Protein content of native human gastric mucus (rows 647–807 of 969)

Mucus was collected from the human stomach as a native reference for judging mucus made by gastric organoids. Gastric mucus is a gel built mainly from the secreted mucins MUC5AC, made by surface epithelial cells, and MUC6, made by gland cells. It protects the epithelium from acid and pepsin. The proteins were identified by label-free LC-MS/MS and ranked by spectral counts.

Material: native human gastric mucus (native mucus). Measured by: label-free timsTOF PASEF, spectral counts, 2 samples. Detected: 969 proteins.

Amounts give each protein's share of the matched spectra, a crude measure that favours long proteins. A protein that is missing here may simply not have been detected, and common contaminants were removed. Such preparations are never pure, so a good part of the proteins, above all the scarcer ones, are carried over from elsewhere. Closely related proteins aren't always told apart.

647. RPS15A, Small ribosomal subunit protein uS8 [P62244]	0.033%, usual location: cytoplasm and nucleus
648. ARF6, ADP-ribosylation factor 6 [P62330]	0.033%, usual location: cytoplasm and cytosol
649. UBE2L3, Ubiquitin-conjugating enzyme E2 L3 [P68036]	0.033%, usual location: nucleus and cytoplasm
650. SRSF3, Serine/arginine-rich splicing factor 3 [P84103]	0.033%, usual location: nucleus and cytoplasm
651. ATP2B1, Plasma membrane calcium-transporting ATPase 1 [P20020]	0.033%, usual location: cell membrane and basolateral cell membrane
652. COX6B1, Cytochrome c oxidase subunit 6B1 [P14854]	0.033%, usual location: mitochondrion
653. SOD2, Superoxide dismutase [Mn], mitochondrial [P04179]	0.033%, usual location: mitochondrion
654. AMBP, Protein AMBP [P02760]	0.033%, usual location: secreted and endoplasmic reticulum
655. ILF2, Interleukin enhancer-binding factor 2 [Q12905]	0.033%, usual location: nucleus and nucleolus
656. TPP1, Tripeptidyl-peptidase 1 [O14773]	0.033%, usual location: lysosome and melanosome
657. DPP3, Dipeptidyl peptidase 3 [Q9NY33]	0.033%, usual location: cytoplasm and cytosol
658. HIBADH, 3-hydroxyisobutyrate dehydrogenase, mitochondrial [P31937]	0.033%, usual location: mitochondrion
659. IVD, Isovaleryl-CoA dehydrogenase, mitochondrial [P26440]	0.033%, usual location: mitochondrion
660. TARS1, Threonine--tRNA ligase 1, cytoplasmic [P26639]	0.033%, usual location: cytoplasm
661. CRYZ, Quinone oxidoreductase [Q08257]	0.033%, usual location: cytoplasm
662. HIBCH, 3-hydroxyisobutyryl-CoA hydrolase, mitochondrial [Q6NVY1]	0.033%, usual location: mitochondrion
663. ADH5, Alcohol dehydrogenase class-3 [P11766]	0.033%, usual location: cytoplasm
664. EML2, Echinoderm microtubule-associated protein-like 2 [O95834]	0.033%, usual location: cytoplasm and cytoskeleton
665. ILVBL, 2-hydroxyacyl-CoA lyase 2 [A1L0T0]	0.033%, detected in 1 of 2, usual location: endoplasmic reticulum
666. SEC23B, Protein transport protein Sec23B [Q15437]	0.033%, detected in 1 of 2, usual location: cytoplasmic vesicle and copii-coated vesicle membrane
667. ACLY, ATP-citrate synthase [P53396]	0.033%, detected in 1 of 2, usual location: cytoplasm and cytosol
668. HSPA4, Heat shock 70 kDa protein 4 [P34932]	0.033%, detected in 1 of 2, usual location: cytoplasm
669. AGT, Angiotensinogen [P01019]	0.033%, detected in 1 of 2, usual location: secreted
670. VPS26A, Vacuolar protein sorting-associated protein 26A [O75436]	0.033%, detected in 1 of 2, usual location: cytoplasm and endosome membrane
671. EMC1, ER membrane protein complex subunit 1 [Q8N766]	0.033%, detected in 1 of 2, usual location: endoplasmic reticulum
672. APMAP, Adipocyte plasma membrane-associated protein [Q9HDC9]	0.033%, detected in 1 of 2, usual location: membrane
673. ACAD9, Complex I assembly factor ACAD9, mitochondrial [Q9H845]	0.033%, detected in 1 of 2, usual location: mitochondrion
674. CHP1, Calcineurin B homologous protein 1 [Q99653]	0.033%, detected in 1 of 2, usual location: nucleus and cytoplasm
675. SEC23IP, SEC23-interacting protein [Q9Y6Y8]	0.033%, detected in 1 of 2, usual location: cytoplasmic vesicle and copii-coated vesicle membrane
676. RPS21, Small ribosomal subunit protein eS21 [P63220]	0.033%, detected in 1 of 2, usual location: cytoplasm and cytosol
677. TOMM40, Mitochondrial import receptor subunit TOM40 homolog [O96008]	0.033%, detected in 1 of 2, usual location: mitochondrion
678. VIM, Vimentin [P08670]	0.033%, detected in 1 of 2, usual location: cytoplasm and cytoskeleton
679. MYO18A, Unconventional myosin-XVIIIa [Q92614]	0.033%, detected in 1 of 2, usual location: Golgi and cytoplasm
680. EIF2S3, Eukaryotic translation initiation factor 2 subunit 3 [P41091]	0.033%, detected in 1 of 2, usual location: cytoplasm and cytosol
681. CPNE3, Copine-3 [O75131]	0.033%, detected in 1 of 2, usual location: nucleus and cytoplasm
682. RNH1, Ribonuclease inhibitor [P13489]	0.033%, detected in 1 of 2, usual location: cytoplasm and nucleus
683. FKBP4, Peptidyl-prolyl cis-trans isomerase FKBP4 [Q02790]	0.033%, detected in 1 of 2, usual location: cytoplasm and cytosol
684. BDH1, D-beta-hydroxybutyrate dehydrogenase, mitochondrial [Q02338]	0.033%, detected in 1 of 2, usual location: mitochondrion
685. LBP, Lipopolysaccharide-binding protein [P18428]	0.033%, detected in 1 of 2, usual location: secreted and cytoplasmic granule membrane
686. ACTR1A, Alpha-centractin [P61163]	0.028%, usual location: cytoplasm and cytoskeleton
687. IGKV3D-11, Immunoglobulin kappa variable 3D-11 [A0A0A0MRZ8]	0.028%, usual location: secreted and cell membrane
688. CYCS, Cytochrome c [P99999]	0.028%, usual location: mitochondrion
689. ABHD14B, Putative protein-lysine deacylase ABHD14B [Q96IU4]	0.028%, usual location: cytoplasm and nucleus
690. FAM3B, Protein FAM3B [P58499]	0.028%, usual location: secreted
691. DSTN, Destrin [P60981]	0.028%
692. CORO1B, Coronin-1B [Q9BR76]	0.028%, usual location: cytoplasm and cytoskeleton
693. FUCA1, Tissue alpha-L-fucosidase [P04066]	0.028%, usual location: lysosome
694. HTATIP2, Protein HTATIP2 [Q9BUP3]	0.028%, usual location: cytoplasm
695. GSS, Glutathione synthetase [P48637]	0.028%
696. TSPAN8, Tetraspanin-8 [P19075]	0.028%, usual location: cell membrane
697. VPS35, Vacuolar protein sorting-associated protein 35 [Q96QK1]	0.028%, usual location: cytoplasm and membrane
698. SAR1A, Small COPII coat GTPase SAR1A [Q9NR31]	0.028%, usual location: endoplasmic reticulum and Golgi
699. IGHV3-7, Immunoglobulin heavy variable 3-7 [P01780]	0.028%, usual location: secreted and cell membrane
700. CKM, Creatine kinase M-type [P06732]	0.028%, usual location: cytoplasm
701. RARS1, Arginine--tRNA ligase, cytoplasmic [P54136]	0.028%, usual location: cytoplasm and cytosol
702. A0A0B4J2D5	0.028%
703. CLTB, Clathrin light chain B [P09497]	0.028%, usual location: cytoplasmic vesicle membrane and membrane
704. NDUFS7, NADH dehydrogenase [ubiquinone] iron-sulfur protein 7, mitochondrial [O75251]	0.028%, usual location: mitochondrion
705. EBP, 3-beta-hydroxysteroid-Delta(8),Delta(7)-isomerase [Q15125]	0.028%, usual location: endoplasmic reticulum and nucleus
706. NACA, Nascent polypeptide-associated complex subunit alpha, muscle-specific form [E9PAV3]	0.028%, usual location: cytoplasm and nucleus
707. PTGES3, Prostaglandin E synthase 3 [Q15185]	0.028%, usual location: cytoplasm
708. RPS24, Small ribosomal subunit protein eS24 [P62847]	0.028%, usual location: cytoplasm and nucleus
709. TMX1, Thioredoxin-related transmembrane protein 1 [Q9H3N1]	0.028%, usual location: endoplasmic reticulum and mitochondrion
710. RPL36, Large ribosomal subunit protein eL36 [Q9Y3U8]	0.028%, usual location: cytoplasm and cytosol
711. TMED7, Transmembrane emp24 domain-containing protein 7 [Q9Y3B3]	0.028%, usual location: endoplasmic reticulum and Golgi
712. CORO1C, Coronin-1C [Q9ULV4]	0.028%, usual location: cell membrane and cell projection
713. SORD, Sorbitol dehydrogenase [Q00796]	0.028%, usual location: mitochondrion and cell projection
714. RAB1B, Ras-related protein Rab-1B [Q9H0U4]	0.028%, usual location: cytoplasm and membrane
715. DDX1, ATP-dependent RNA helicase DDX1 [Q92499]	0.028%, usual location: nucleus and cytoplasm
716. TMEM33, Transmembrane protein 33 [P57088]	0.028%, usual location: endoplasmic reticulum and melanosome
717. IDH3A, Isocitrate dehydrogenase [NAD] subunit alpha, mitochondrial [P50213]	0.028%, usual location: mitochondrion
718. STIP1, Stress-induced-phosphoprotein 1 [P31948]	0.028%, usual location: cytoplasm and nucleus
719. PSMB6, Proteasome subunit beta type-6 [P28072]	0.028%, usual location: cytoplasm and nucleus
720. NDUFB3, NADH dehydrogenase [ubiquinone] 1 beta subcomplex subunit 3 [O43676]	0.028%, usual location: mitochondrion
721. PGRMC1, Membrane-associated progesterone receptor component 1 [O00264]	0.028%, usual location: microsome membrane and smooth endoplasmic reticulum membrane
722. HRG, Histidine-rich glycoprotein [P04196]	0.028%, usual location: secreted
723. RPS25, Small ribosomal subunit protein eS25 [P62851]	0.028%, usual location: cytoplasm
724. GDI1, Rab GDP dissociation inhibitor alpha [P31150]	0.028%, usual location: cytoplasm and Golgi
725. ILF3, Interleukin enhancer-binding factor 3 [Q12906]	0.028%, usual location: nucleus and nucleolus
726. ACSL5, Long-chain-fatty-acid--CoA ligase 5 [Q9ULC5]	0.028%, detected in 1 of 2, usual location: mitochondrion and endoplasmic reticulum
727. NIPSNAP1, Protein NipSnap homolog 1 [Q9BPW8]	0.028%, detected in 1 of 2, usual location: mitochondrion
728. AP1M2, AP-1 complex subunit mu-2 [Q9Y6Q5]	0.028%, detected in 1 of 2, usual location: Golgi and cytoplasmic vesicle
729. FBLN1, Fibulin-1 [P23142]	0.028%, detected in 1 of 2, usual location: secreted and extracellular space
730. REG1A, Lithostathine-1-alpha [P05451]	0.028%, detected in 1 of 2, usual location: secreted
731. SEPTIN7, Septin-7 [Q16181]	0.028%, detected in 1 of 2, usual location: cytoplasm and chromosome
732. AGK, Acylglycerol kinase, mitochondrial [Q53H12]	0.028%, detected in 1 of 2, usual location: mitochondrion
733. ALCAM, CD166 antigen [Q13740]	0.028%, detected in 1 of 2, usual location: cell membrane and cell projection
734. SLC3A2, Amino acid transporter heavy chain SLC3A2 [P08195]	0.028%, detected in 1 of 2, usual location: apical cell membrane and cell membrane
735. PPP1CB, Serine/threonine-protein phosphatase PP1-beta catalytic subunit [P62140]	0.028%, detected in 1 of 2, usual location: cytoplasm and nucleus
736. EFTUD2, 116 kDa U5 small nuclear ribonucleoprotein component [Q15029]	0.028%, detected in 1 of 2, usual location: nucleus
737. SNRNP70, U1 small nuclear ribonucleoprotein 70 kDa [P08621]	0.028%, detected in 1 of 2, usual location: nucleus and nucleoplasm
738. FABP4, Fatty acid-binding protein, adipocyte [P15090]	0.028%, detected in 1 of 2, usual location: cytoplasm and nucleus
739. SAA1, Serum amyloid A-1 protein [P0DJI8]	0.028%, detected in 1 of 2, usual location: secreted
740. NDUFA10, NADH dehydrogenase [ubiquinone] 1 alpha subcomplex subunit 10, mitochondrial [O95299]	0.028%, detected in 1 of 2, usual location: mitochondrion
741. MYO1C, Unconventional myosin-Ic [O00159]	0.028%, detected in 1 of 2, usual location: cytoplasm and nucleus
742. ARPC1B, Actin-related protein 2/3 complex subunit 1B [O15143]	0.028%, detected in 1 of 2, usual location: cytoplasm and cytoskeleton
743. ITIH4, Inter-alpha-trypsin inhibitor heavy chain H4 [Q14624]	0.028%, detected in 1 of 2, usual location: secreted
744. SPCS2, Signal peptidase complex subunit 2 [Q15005]	0.028%, detected in 1 of 2, usual location: endoplasmic reticulum
745. DDT, D-dopachrome decarboxylase [P30046]	0.024%, usual location: cytoplasm
746. ETHE1, Persulfide dioxygenase ETHE1, mitochondrial [O95571]	0.024%, usual location: cytoplasm and nucleus
747. GPX2, Glutathione peroxidase 2 [P18283]	0.024%, usual location: cytoplasm and cytosol
748. CSRP1, Cysteine and glycine-rich protein 1 [P21291]	0.024%, usual location: nucleus
749. GPD1L, Glycerol-3-phosphate dehydrogenase 1-like protein [Q8N335]	0.024%, usual location: cytoplasm
750. MLPH, Melanophilin [Q9BV36]	0.024%, usual location: cytoplasm
751. RPL35, Large ribosomal subunit protein uL29 [P42766]	0.024%, usual location: cytoplasm
752. F11R, Junctional adhesion molecule A [Q9Y624]	0.024%, usual location: cell junction and tight junction
753. SUB1, Activated RNA polymerase II transcriptional coactivator p15 [P53999]	0.024%, usual location: nucleus
754. OCIAD2, OCIA domain-containing protein 2 [Q56VL3]	0.024%, usual location: endosome and mitochondrion
755. EFHD2, EF-hand domain-containing protein D2 [Q96C19]	0.024%, usual location: membrane raft
756. HNRNPUL1, Heterogeneous nuclear ribonucleoprotein U-like protein 1 [Q9BUJ2]	0.024%, usual location: nucleus
757. IARS2, Isoleucine--tRNA ligase, mitochondrial [Q9NSE4]	0.024%, usual location: mitochondrion
758. RTCB, RNA-splicing ligase RtcB homolog [Q9Y3I0]	0.024%, usual location: nucleus and cytoplasm
759. ATP5MF, ATP synthase F(0) complex subunit f, mitochondrial [P56134]	0.024%, usual location: mitochondrion
760. EEF1A2, Elongation factor 1-alpha 2 [Q05639]	0.024%, usual location: endoplasmic reticulum
761. HEXB, Beta-hexosaminidase subunit beta [P07686]	0.024%, usual location: lysosome and cytoplasmic vesicle
762. COX5B, Cytochrome c oxidase subunit 5B, mitochondrial [P10606]	0.024%, usual location: mitochondrion
763. ARHGAP1, Rho GTPase-activating protein 1 [Q07960]	0.024%, usual location: cytoplasm
764. CAND1, Cullin-associated NEDD8-dissociated protein 1 [Q86VP6]	0.024%, usual location: cytoplasm and nucleus
765. NIBAN2, Protein Niban 2 [Q96TA1]	0.024%, usual location: cytoplasm and cytosol
766. RPL36A, Large ribosomal subunit protein eL42 [P83881]	0.024%, usual location: cytoplasm
767. TMSB4X, Thymosin beta-4 [P62328]	0.024%, usual location: cytoplasm and cytoskeleton
768. RPS23, Small ribosomal subunit protein uS12 [P62266]	0.024%, usual location: cytoplasm and cytosol
769. HDGF, Hepatoma-derived growth factor [P51858]	0.024%, usual location: nucleus and cytoplasm
770. CCT6A, T-complex protein 1 subunit zeta [P40227]	0.024%, usual location: cytoplasm
771. RPL22, Large ribosomal subunit protein eL22 [P35268]	0.024%, usual location: cytoplasm
772. SRSF7, Serine/arginine-rich splicing factor 7 [Q16629]	0.024%, usual location: nucleus and cytoplasm
773. AP1G1, AP-1 complex subunit gamma-1 [O43747]	0.024%, usual location: Golgi and cytoplasmic vesicle
774. IGHG3, Immunoglobulin heavy constant gamma 3 [P01860]	0.023%, detected in 1 of 2, usual location: secreted and cell membrane
775. ARHGDIB, Rho GDP-dissociation inhibitor 2 [P52566]	0.023%, detected in 1 of 2, usual location: cytoplasm and cytosol
776. STARD10, START domain-containing protein 10 [Q9Y365]	0.023%, detected in 1 of 2, usual location: cell projection and cilium
777. TMED5, Transmembrane emp24 domain-containing protein 5 [Q9Y3A6]	0.023%, detected in 1 of 2, usual location: endoplasmic reticulum and Golgi
778. DNAJA1, DnaJ homolog subfamily A member 1 [P31689]	0.023%, detected in 1 of 2, usual location: membrane and cytoplasm
779. MAPK1, Mitogen-activated protein kinase 1 [P28482]	0.023%, detected in 1 of 2, usual location: cytoplasm and cytoskeleton
780. PAICS, Bifunctional phosphoribosylaminoimidazole carboxylase/phosphoribosylaminoimidazole succinocarboxamide synthetase [P22234]	0.023%, detected in 1 of 2
781. RPL35A, Large ribosomal subunit protein eL33 [P18077]	0.023%, detected in 1 of 2, usual location: cytoplasm
782. NDUFB7, NADH dehydrogenase [ubiquinone] 1 beta subcomplex subunit 7 [P17568]	0.023%, detected in 1 of 2, usual location: mitochondrion
783. NDUFS4, NADH dehydrogenase [ubiquinone] iron-sulfur protein 4, mitochondrial [O43181]	0.023%, detected in 1 of 2, usual location: mitochondrion
784. ANXA7, Annexin A7 [P20073]	0.023%, detected in 1 of 2
785. FAM120A, Constitutive coactivator of PPAR-gamma-like protein 1 [Q9NZB2]	0.023%, detected in 1 of 2, usual location: cytoplasm and cell membrane
786. DNAJC11, DnaJ homolog subfamily C member 11 [Q9NVH1]	0.023%, detected in 1 of 2, usual location: mitochondrion
787. SYTL2, Synaptotagmin-like protein 2 [Q9HCH5]	0.023%, detected in 1 of 2, usual location: cytoplasm and cell membrane
788. ELAPOR1, Endosome/lysosome-associated apoptosis and autophagy regulator 1 [Q6UXG2]	0.023%, detected in 1 of 2, usual location: cell membrane and late endosome membrane
789. DHCR24, Delta(24)-sterol reductase [Q15392]	0.023%, detected in 1 of 2, usual location: endoplasmic reticulum and Golgi
790. ACOX1, Peroxisomal acyl-coenzyme A oxidase 1 [Q15067]	0.023%, detected in 1 of 2, usual location: peroxisome
791. SEPTIN2, Septin-2 [Q15019]	0.023%, detected in 1 of 2, usual location: cytoplasm and cytoskeleton
792. GCNT1, Beta-1,3-galactosyl-O-glycosyl-glycoprotein beta-1,6-N-acetylglucosaminyltransferase [Q02742]	0.023%, detected in 1 of 2, usual location: Golgi
793. EIF6, Eukaryotic translation initiation factor 6 [P56537]	0.023%, detected in 1 of 2, usual location: cytoplasm and nucleus
794. ALDH18A1, Delta-1-pyrroline-5-carboxylate synthase [P54886]	0.023%, detected in 1 of 2, usual location: mitochondrion
795. CBX3, Chromobox protein homolog 3 [Q13185]	0.023%, detected in 1 of 2, usual location: nucleus
796. ATP5PB, ATP synthase peripheral stalk subunit b, mitochondrial [P24539]	0.023%, detected in 1 of 2, usual location: mitochondrion
797. RPL34, Large ribosomal subunit protein eL34 [P49207]	0.023%, detected in 1 of 2, usual location: cytoplasm and cytosol
798. ATP6V1A, V-type proton ATPase catalytic subunit A [P38606]	0.023%, detected in 1 of 2, usual location: cytoplasm and cytosol
799. DBT, Lipoamide acyltransferase component of branched-chain alpha-keto acid dehydrogenase complex, mitochondrial [P11182]	0.023%, detected in 1 of 2, usual location: mitochondrion
800. ITGB1, Integrin beta-1 [P05556]	0.023%, detected in 1 of 2, usual location: cell membrane and cell projection
801. ATP8B1, Phospholipid-transporting ATPase IC [O43520]	0.023%, detected in 1 of 2, usual location: cell membrane and apical cell membrane
802. C4BPA, C4b-binding protein alpha chain [P04003]	0.023%, detected in 1 of 2, usual location: secreted
803. CTSB, Cathepsin B [P07858]	0.023%, detected in 1 of 2, usual location: lysosome and melanosome
804. LSS, Lanosterol synthase [P48449]	0.023%, detected in 1 of 2, usual location: endoplasmic reticulum
805. PITPNB, Phosphatidylinositol transfer protein beta isoform [P48739]	0.023%, detected in 1 of 2, usual location: Golgi and endoplasmic reticulum
806. NDUFV2, NADH dehydrogenase [ubiquinone] flavoprotein 2, mitochondrial [P19404]	0.023%, detected in 1 of 2, usual location: mitochondrion
807. RNASE4, Ribonuclease 4 [P34096]	0.019%, usual location: secreted